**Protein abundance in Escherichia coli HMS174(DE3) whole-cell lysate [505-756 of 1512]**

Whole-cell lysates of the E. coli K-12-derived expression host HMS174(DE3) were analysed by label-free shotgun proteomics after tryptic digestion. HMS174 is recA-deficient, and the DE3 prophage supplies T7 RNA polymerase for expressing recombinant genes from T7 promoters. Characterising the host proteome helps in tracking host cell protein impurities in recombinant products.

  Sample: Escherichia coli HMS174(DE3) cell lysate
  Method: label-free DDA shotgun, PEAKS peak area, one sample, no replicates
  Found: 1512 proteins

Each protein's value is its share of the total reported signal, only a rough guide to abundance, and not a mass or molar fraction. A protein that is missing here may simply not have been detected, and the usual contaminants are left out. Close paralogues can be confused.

| Rank | Id | Protein | Abundance (ppm) |
| --- | --- | --- | --- |
| 505 | CDY61512.1 | disulfide reductase / organic hydroperoxide reductase | 150 |
| 506 | CDY59282.1 | histidinol dehydrogenase / histidinal dehydrogenase | 150 |
| 507 | CDY56404.1 | glutamine ABC transporter-ATP binding subunit | 150 |
| 508 | CDY59033.1 | ferritin iron storage protein subunit of ferritin iron-storage complex | 150 |
| 509 | CDY59280.1 | ATP phosphoribosyltransferase | 150 |
| 510 | CDY58385.1 | glutaredoxin 4 subunit of Grx4-BolA complex | 150 |
| 511 | CDY62903.1 | inner-membrane protein insertion factor subunit of SecD-SecF-YajC-YidC Secretion Complex and Sec Protein Secretion Complex | 150 |
| 512 | CDY63351.1 | oligopeptidase A | 150 |
| 513 | CDY61539.1 | L-glyceraldehyde 3-phosphate reductase | 150 |
| 514 | CDY60219.1 | predicted oxidoreductase sulfate metabolism protein | 150 |
| 515 | CDY56054.1 | ribonucleoside hydrolase 1 (pyrimidine-specific) | 140 |
| 516 | CDY54729.1 | adenosylmethionine decarboxylase proenzyme | 140 |
| 517 | CDY55736.1 | cysteinyl-tRNA synthetase | 140 |
| 518 | CDY64263.1 | aspartate carbamoyltransferase PyrI subunit subunit of aspartate carbamoyltransferase regulatory subunit and aspartate transcarbamylase | 140 |
| 519 | CDY61572.1 | predicted transporter subunit | 140 |
| 520 | CDY64135.1 | regulator of FtsH protease subunit of HflK-HflC complex | 140 |
| 521 | CDY58621.1 | succinylornithine transaminase / acetylornithine transaminase catabolic | 140 |
| 522 | CDY61459.1 | protein that protects iron-sulfur proteins against oxidative damage | 140 |
| 523 | CDY55596.1 | conserved DNA-binding protein | 140 |
| 524 | CDY56586.1 | DNA replication inhibitor | 140 |
| 525 | CDY54924.1 | l-methionine / D-methionine ABC transporter-periplasmic binding protein subunit of L-and D-methionine uptake ABC permease | 140 |
| 526 | CDY55011.1 | ProB subunit of gamma-glutamyl kinase and gamma-glutamyl kinase-GP-reductase multienzyme complex | 140 |
| 527 | CDY56562.1 | low-specificity L-threonine aldolase | 140 |
| 528 | CDY54732.1 | spermidine synthase | 140 |
| 529 | CDY63772.1 | 10-formyltetrahydrofolate:L-methionyl-tRNA[fMet] N-formyltransferase | 140 |
| 530 | CDY64212.1 | 3'-nucleotidase / 2' 3'-cyclic nucleotide 2'-phosphodiesterase | 140 |
| 531 | CDY64006.1 | conserved protein | 140 |
| 532 | CDY54824.1 | 5'-methylthioadenosine/S-adenosylhomocysteine nucleosidase | 140 |
| 533 | CDY58703.1 | conserved protein | 140 |
| 534 | CDY60667.1 | protein component of the signal recognition particle (SRP) subunit of Signal Recognition Particle Protein Translocation System | 140 |
| 535 | CDY57237.1 |  | 130 |
| 536 | CDY57183.1 | conserved protein | 130 |
| 537 | CDY55240.1 | methylcitrate synthase | 130 |
| 538 | CDY58820.1 | KdgR DNA-binding transcriptional repressor | 130 |
| 539 | CDY59634.1 | predicted dehydrogenase NAD-dependent | 130 |
| 540 | CDY58252.1 | pyridine nucleotide transhydrogenase beta subunit | 130 |
| 541 | CDY64504.1 | peptide chain release factor RF3 | 130 |
| 542 | CDY64102.1 | fumarate reductase flavoprotein | 130 |
| 543 | CDY60037.1 | FadI subunit of subunit of fatty acid oxidation complex and fatty acid oxidation complex | 130 |
| 544 | CDY55459.1 | 1-deoxyxylulose-5-phosphate synthase | 130 |
| 545 | CDY60383.1 | predicted oxidoreductase | 130 |
| 546 | CDY59072.1 | periplasmic cystine-binding protein | 130 |
| 547 | CDY55630.1 | Cu[+] efflux ATPase | 130 |
| 548 | CDY61777.1 | 2 4-dienoyl-CoA reductase | 130 |
| 549 | CDY60594.1 | SrmB DEAD-box RNA helicase | 120 |
| 550 | CDY58797.1 | mannose PTS permease-ManZ subunit | 120 |
| 551 | CDY57681.1 | murein tripeptide ABC transporter OppBCDFMppA-periplasmic binding protein | 120 |
| 552 | CDY62234.1 | serine endoprotease periplasmic | 120 |
| 553 | CDY61166.1 | putative NAD(P)-linked reductase that acts in starvation-associated mutation | 120 |
| 554 | CDY58282.1 | conserved protein | 120 |
| 555 | CDY57350.1 | ribosome-binding ATPase | 120 |
| 556 | CDY63044.1 | deoxyuridine triphosphatase | 120 |
| 557 | CDY62482.1 | GlpF glycerol MIP channel | 120 |
| 558 | CDY59040.1 | conserved metal-binding protein | 120 |
| 559 | CDY59161.1 | glyoxalase III Hsp31 molecular chaperone subunit of Hsp31 molecular chaperone | 120 |
| 560 | CDY60614.1 | phosphatidylserine synthase | 120 |
| 561 | CDY55193.1 | betaine aldehyde dehydrogenase | 120 |
| 562 | CDY63556.1 | cell division protein DamX | 110 |
| 563 | CDY58870.1 | phosphoribosylglycinamide formyltransferase 2 | 110 |
| 564 | CDY60683.1 | small protein B | 110 |
| 565 | CDY63261.1 | dipeptide ABC transporter-putative ATP binding subunit | 110 |
| 566 | CDY56011.1 | conserved protein | 110 |
| 567 | CDY55086.1 | ornithine carbamoyltransferase chain F | 110 |
| 568 | CDY62138.1 | predicted ribosome-associated sigma 54 modulation protein | 110 |
| 569 | CDY56660.1 | 3-phosphoshikimate-1-carboxyvinyltransferase | 110 |
| 570 | CDY63045.1 | fused 4'-phosphopantothenoylcysteine decarboxylase and phosphopantothenoylcysteine synthetase | 110 |
| 571 | CDY57398.1 |  | 110 |
| 572 | CDY55586.1 | adenine phosphoribosyltransferase | 110 |
| 573 | CDY54874.1 | UDP-3-O-(R-3-hydroxymyristoyl)-glucosamine N-acyltransferase | 110 |
| 574 | CDY56765.1 | protein involved in base analog detoxification | 110 |
| 575 | CDY62259.1 | protease involved in Microcin B17 maturation and in sensitivity to the DNA gyrase inhibitor LetD | 110 |
| 576 | CDY56709.1 | predicted metal-binding enzyme | 110 |
| 577 | CDY56717.1 | OmpF subunit of outer membrane porin F and The Colicin A Import System | 110 |
| 578 | CDY61800.1 | SstT DAACS transporter | 110 |
| 579 | CDY62038.1 | 30S ribosome binding factor | 110 |
| 580 | CDY63733.1 | 50S ribosomal subunit protein L30 subunit of ribosome | 110 |
| 581 | CDY55428.1 | YajC subunit of SecD-SecF-YajC-YidC Secretion Complex and Sec Protein Secretion Complex | 110 |
| 582 | CDY62123.1 | LptA subunit of LptABCFG ABC transporter | 110 |
| 583 | CDY63555.1 | 3-dehydroquinate synthase | 110 |
| 584 | CDY62711.1 | conserved protein | 110 |
| 585 | CDY55337.1 | porphobilinogen synthase | 110 |
| 586 | CDY63531.1 | molecular chaperone Hsp33 | 110 |
| 587 | CDY63483.1 | glycogen synthase | 110 |
| 588 | CDY57134.1 | predicted protein | 110 |
| 589 | CDY54641.1 | UDP-N-acetylmuramoylalanyl-D-glutamate 2 6-diaminopimelate ligase | 110 |
| 590 | CDY57299.1 | predicted isomerase/hydrolase | 110 |
| 591 | CDY61639.1 | 3 4-dihydroxy-2-butanone 4-phosphate synthase | 110 |
| 592 | CDY55730.1 | N5-carboxyaminoimidazole ribonucleotide mutase | 110 |
| 593 | CDY61080.1 | L-1 2-propanediol oxidoreductase | 110 |
| 594 | CDY56682.1 | 3-deoxy-D-manno-octulosonate cytidylyltransferase | 110 |
| 595 | CDY63480.1 | 1 4-alpha-glucan branching enzyme | 110 |
| 596 | CDY62687.1 | predicted hydrolase | 110 |
| 597 | CDY58351.1 | outer membrane lipoprotein | 110 |
| 598 | CDY58925.1 | predicted hydrolase | 110 |
| 599 | CDY57866.1 | glucan biosynthesis protein D | 100 |
| 600 | CDY59946.1 | phosphodiesterase | 100 |
| 601 | CDY55932.1 | peptide transporter induced by carbon starvation | 100 |
| 602 | CDY60484.1 | inositol monophosphatase | 100 |
| 603 | CDY59284.1 | histidinol-phosphatase / imidazoleglycerol-phosphate dehydratase | 100 |
| 604 | CDY62442.1 | D-aminopropanol dehydrogenase / glycerol dehydrogenase | 100 |
| 605 | CDY64457.1 | P-loop guanosine triphosphatase | 100 |
| 606 | CDY59981.1 | predicted semialdehyde dehydrogenase | 100 |
| 607 | CDY62662.1 | 3-octaprenyl-4-hydroxybenzoate carboxy-lyase | 100 |
| 608 | CDY62923.1 | sugar phosphatase | 100 |
| 609 | CDY56093.1 | N-acetylglucosamine-6-phosphate deacetylase | 100 |
| 610 | CDY64113.1 | ribosome small subunit-dependent GTPase A | 100 |
| 611 | CDY64251.1 | trehalose-6-phosphate hydrolase | 100 |
| 612 | CDY62469.1 | peptidase component of the HslVU protease subunit of HslV hexamer and HslVU protease | 97 |
| 613 | CDY55443.1 | fused diaminohydroxyphosphoribosylaminopyrimidine deaminase / 5-amino-6-(5-phosphoribosylamino)uracil reductase | 95 |
| 614 | CDY55565.1 | AcrB RND-type permease subunit of AcrAB-TolC multidrug efflux transport system | 93 |
| 615 | CDY61398.1 | agmatinase | 93 |
| 616 | CDY57081.1 | conserved protein | 93 |
| 617 | CDY63522.1 | predicted transcriptional accessory protein | 91 |
| 618 | CDY54507.1 | ribonucleoside hydrolase 3 | 91 |
| 619 | CDY56012.1 | D-alanyl-D-alanine carboxypeptidase fraction A | 90 |
| 620 | CDY59189.1 | AMP nucleosidase | 89 |
| 621 | CDY54856.1 | uridylate kinase | 89 |
| 622 | CDY61588.1 | NADPH quinone reductase | 87 |
| 623 | CDY57135.1 | conserved protein | 87 |
| 624 | CDY60445.1 | transmembrane component of cytoskeleton | 87 |
| 625 | CDY63111.1 | predicted rhodanese-related sulfurtransferase | 87 |
| 626 | CDY55493.1 | predicted lipoprotein | 86 |
| 627 | CDY57764.1 | D-lactate dehydrogenase-fermentative | 85 |
| 628 | CDY56095.1 | NagE subunit of N-acetylglucosamine PTS permease | 85 |
| 629 | CDY57530.1 | CysB transcriptional dual regulator | 85 |
| 630 | CDY60537.1 |  | 85 |
| 631 | CDY62830.1 | flavoprotein involved in biotin synthesis | 84 |
| 632 | CDY59835.1 | conserved protein | 84 |
| 633 | CDY58357.1 | SlyA DNA-binding transcriptional activator | 84 |
| 634 | CDY63418.1 | SRP receptor subunit of Signal Recognition Particle Protein Translocation System | 84 |
| 635 | CDY58305.1 | adenosine deaminase | 83 |
| 636 | CDY57505.1 | conserved protein | 83 |
| 637 | CDY57549.1 | orotidine-5'-phosphate decarboxylase | 83 |
| 638 | CDY57055.1 | N-methyltryptophan oxidase | 82 |
| 639 | CDY54635.1 | FruR transcriptional dual regulator subunit of Cra DNA-binding transcriptional dual regulator | 82 |
| 640 | CDY56294.1 | molybdate ABC transporter-periplasmic binding protein | 82 |
| 641 | CDY62564.1 | predicted acetyltransferase | 82 |
| 642 | CDY56914.1 | WrbA subunit of WrbA dimer and NAD(P)H:quinone oxidoreductase | 82 |
| 643 | CDY62616.1 | cell division protein | 82 |
| 644 | CDY57588.1 | gamma-glutamyl-gamma-aminobutyrate hydrolase | 82 |
| 645 | CDY62742.1 | hydroxymethylbilane synthase | 81 |
| 646 | CDY54755.1 | PanD proenzyme pi protein | 81 |
| 647 | CDY61044.1 | GTP pyrophosphokinase / GDP pyrophosphokinase | 80 |
| 648 | CDY63204.1 | xylose ABC transporter-periplasmic binding protein subunit of XylF/XylG/XylH xylose ABC transporter | 80 |
| 649 | CDY56817.1 | predicted CoA-binding protein with NAD(P)-binding Rossmann-fold domain | 80 |
| 650 | CDY61628.1 | predicted enzyme | 80 |
| 651 | CDY64521.1 | deoxyribose-phosphate aldolase | 79 |
| 652 | CDY62559.1 | formate dehydrogenase formation protein | 79 |
| 653 | CDY57757.1 | predicted pyruvate:flavodoxin oxidoreductase | 78 |
| 654 | CDY55429.1 | SecD subunit of SecD-SecF-YajC-YidC Secretion Complex and Sec Protein Secretion Complex | 78 |
| 655 | CDY54869.1 | BamA subunit of Outer Membrane Protein Assembly Complex | 78 |
| 656 | CDY63554.1 | shikimate kinase I | 78 |
| 657 | CDY62003.1 | predicted acyltransferase with acyl-CoA N-acyltransferase domain | 78 |
| 658 | CDY58834.1 | free methionine-(R)-sulfoxide reductase | 78 |
| 659 | CDY62490.1 | stress protein involved in resistance to UV irradiation | 78 |
| 660 | CDY60659.1 | ribosome maturation protein | 77 |
| 661 | CDY60011.1 | protein-glutamine N-methyltransferase | 77 |
| 662 | CDY61177.1 | predicted racemase | 77 |
| 663 | CDY54741.1 | hypoxanthine-guanine phosphoribosyltransferase subunit of hypoxanthine phosphoribosyltransferase | 76 |
| 664 | CDY57325.1 | D-amino acid dehydrogenase | 76 |
| 665 | CDY55662.1 | multifunctional acyl-CoA thioesterase I and protease I and lysophospholipase L1 | 76 |
| 666 | CDY60532.1 | nitric oxide dioxygenase | 76 |
| 667 | CDY59977.1 | bifunctional folypolyglutamate synthetase / dihydrofolate synthetase | 75 |
| 668 | CDY61424.1 | predicted protein | 74 |
| 669 | CDY64244.1 | UDP-N-acetylmuramate:L-alanyl-gamma-D-glutamyl-meso-diaminopimelate ligase | 74 |
| 670 | CDY55427.1 | tRNA-guanine transglycosylase | 74 |
| 671 | CDY60035.1 | FadJ subunit of 3-hydroxyacyl-CoA dehydrogenase [multifunctional] and fatty acid oxidation complex | 71 |
| 672 | CDY63468.1 | pirin-like protein | 70 |
| 673 | CDY56476.1 | penicillin-binding protein 6 | 70 |
| 674 | CDY56092.1 | NagC DNA-binding transcriptional dual regulator | 70 |
| 675 | CDY63110.1 | 2 3-bisphosphoglycerate-independent phosphoglycerate mutase | 70 |
| 676 | CDY55497.1 | ClpX subunit of ClpX ATP-dependent protease specificity component and chaperone ClpXP and ClpAXP | 70 |
| 677 | CDY62144.1 | predicted P-loop containing ATPase | 69 |
| 678 | CDY61149.1 | thymidylate synthase | 69 |
| 679 | CDY62998.1 | lipoprotein-28 | 69 |
| 680 | CDY59752.1 | RcsB subunit of RcsB-BglJ DNA-binding transcriptional activator RcsAB transcriptional dual regulator and GadE-RcsB DNA binding transcriptional activator | 68 |
| 681 | CDY57838.1 | conserved protein | 68 |
| 682 | CDY61127.1 | N-acetylglutamate synthase | 68 |
| 683 | CDY63812.1 | cobalamin-dependent methionine synthase | 68 |
| 684 | CDY54585.1 | RNA Polymerase (RNAP)-binding ATPase and RNAP recycling factor | 68 |
| 685 | CDY54638.1 | 16S rRNA m[4]C1402 methyltransferase | 68 |
| 686 | CDY59019.1 | arabinose ABC transporter-periplasmic binding protein | 67 |
| 687 | CDY62336.1 | uroporphyrinogen decarboxylase | 67 |
| 688 | CDY56068.1 | predicted ion transport protein | 67 |
| 689 | CDY60572.1 |  | 67 |
| 690 | CDY63786.1 | conserved protein | 67 |
| 691 | CDY57195.1 | transcription-repair coupling factor | 67 |
| 692 | CDY55469.1 | chaperone protecting proteins in response to oxidative stress | 67 |
| 693 | CDY54653.1 | UDP-N-acetylmuramoyl-L-alanine:D-glutamate ligase | 67 |
| 694 | CDY58339.1 | pyridoxal kinase 2 | 67 |
| 695 | CDY64074.1 | conserved protein | 66 |
| 696 | CDY55391.1 |  | 65 |
| 697 | CDY57211.1 | protein deacetylase Sir2 homolog | 65 |
| 698 | CDY63887.1 | quinone oxidoreductase | 65 |
| 699 | CDY64112.1 | phosphatidylserine decarboxylase proenzyme | 65 |
| 700 | CDY56946.1 | fused PutA transcriptional repressor / proline dehydrogenase / 1-pyrroline-5-carboxylate dehydrogenase | 65 |
| 701 | CDY57420.1 | formyltetrahydrofolate deformylase | 64 |
| 702 | CDY55252.1 | cytosine deaminase | 64 |
| 703 | CDY59302.1 | regulator of length of O-antigen component of lipopolysaccharide chains | 64 |
| 704 | CDY56287.1 | UDP-glucose 4-epimerase | 64 |
| 705 | CDY54817.1 | essential respiratory protein A | 64 |
| 706 | CDY62655.1 | riboflavin reductase | 63 |
| 707 | CDY55728.1 | N5-carboxyaminoimidazole ribonucleotide synthetase | 63 |
| 708 | CDY63768.1 | 16S rRNA m[5]C967 methyltransferase | 63 |
| 709 | CDY62842.1 | ATP synthase F[1] complex-delta subunit subunit of ATP synthase F1 complex | 62 |
| 710 | CDY58560.1 | predicted phosphotransferase/kinase | 62 |
| 711 | CDY60183.1 | DNA ligase | 62 |
| 712 | CDY56819.1 | 23S rRNA m[5]C1962 methyltransferase | 62 |
| 713 | CDY60773.1 | H-NS-like DNA-binding protein with RNA chaperone activity | 62 |
| 714 | CDY58576.1 | predicted transporter | 62 |
| 715 | CDY60613.1 | peptidyl-lysine acetyltransferase | 62 |
| 716 | CDY63348.1 | protein involved in utilization of DNA as a carbon source | 61 |
| 717 | CDY60463.1 | reduced ferredoxin | 61 |
| 718 | CDY63132.1 | MtlA subunit of mannitol PTS permease | 61 |
| 719 | CDY63240.1 | conserved protein | 61 |
| 720 | CDY63484.1 | glycogen phosphorylase | 60 |
| 721 | CDY61394.1 | predicted peptidase | 60 |
| 722 | CDY63036.1 | conserved protein | 60 |
| 723 | CDY62487.1 | fructose 1 6-bisphosphatase II | 60 |
| 724 | CDY59504.1 | periplasmic protein involved in nickel/cobalt efflux | 59 |
| 725 | CDY64213.1 | adenosine-3'(2') 5'-bisphosphate nucleotidase | 59 |
| 726 | CDY62233.1 | conserved protein | 59 |
| 727 | CDY56981.1 | glyoxylate reductase / hydroxypyruvate reductase | 59 |
| 728 | CDY61294.1 | DsbC[reduced] subunit of protein disulfide oxidoreductase / protein disulfide isomerase | 59 |
| 729 | CDY63161.1 | acetaldehyde dehydrogenase | 58 |
| 730 | CDY56547.1 | arginine ABC transporter-ATP binding subunit | 58 |
| 731 | CDY64051.1 | lysyl-tRNA synthetase / Ap[4]A synthetase / Ap[3]A synthetase | 58 |
| 732 | CDY64403.1 | major type 1 subunit fimbrin (pilin) subunit of fimbrial complex | 58 |
| 733 | CDY60947.1 | 2-C-methyl-D-erythritol 2 4-cyclodiphosphate synthase subunit of 2C-methyl-D-erythritol 2 4-cyclodiphosphate synthase | 58 |
| 734 | CDY62801.1 | peptidyl-prolyl cis-trans isomerase C (rotamase C) | 58 |
| 735 | CDY59468.1 | GatC subunit of galactitol PTS permease | 58 |
| 736 | CDY57229.1 | conserved protein | 57 |
| 737 | CDY60341.1 | GcvR predicted transcriptional regulator | 57 |
| 738 | CDY62059.1 | dihydropteroate synthase | 57 |
| 739 | CDY62488.1 | flavodoxin NADP[+] reductase subunit of anaerobic nucleoside-triphosphate reductase activating system | 57 |
| 740 | CDY59288.1 | imidazole glycerol phosphate synthase HisH subunit | 56 |
| 741 | CDY61699.1 | predicted adenylate cyclase | 56 |
| 742 | CDY64559.1 | conserved protein | 56 |
| 743 | CDY64217.1 | conserved protein | 55 |
| 744 | CDY56116.1 | esterase | 55 |
| 745 | CDY54631.1 | IlvI subunit of acetohydroxybutanoate synthase / acetolactate synthase | 54 |
| 746 | CDY57174.1 | purine nucleoside phosphoramidase | 54 |
| 747 | CDY63906.1 | excision nuclease subunit A subunit of UvrABC Nucleotide Excision Repair Complex | 54 |
| 748 | CDY54663.1 | D-alanine-D-alanine ligase B | 54 |
| 749 | CDY55742.1 | bifunctional 5 10-methylene-tetrahydrofolate dehydrogenase/ 5 10-methylene-tetrahydrofolate cyclohydrolase | 54 |
| 750 | CDY55541.1 | thioesterase II | 54 |
| 751 | CDY57816.1 | predicted oxidoreductase NAD(P)-binding | 53 |
| 752 | CDY64229.1 | conserved protein | 53 |
| 753 | CDY62681.1 | bifunctional 2-octaprenyl-6-methoxy-1 4-benzoquinone methylase and S-adenosylmethionine:2-DMK methyltransferase | 53 |
| 754 | CDY60637.1 | chorismate mutase / prephenate dehydratase | 53 |
| 755 | CDY59575.1 | cytidine deaminase | 53 |
| 756 | CDY54498.1 | peptidylprolyl isomerase | 52 |